## MGAL_10B089442, UV excision repair protein RAD23 in Mytilus galloprovincialis

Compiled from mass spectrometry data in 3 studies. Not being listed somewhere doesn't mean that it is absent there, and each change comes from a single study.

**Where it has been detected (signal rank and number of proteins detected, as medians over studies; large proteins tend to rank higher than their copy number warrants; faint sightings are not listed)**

  gill	#920 of 3600 (1 study)
  hemocytes	#550 of 1100 (1 study)
  oocytes	#1600 of 2700 (1 study)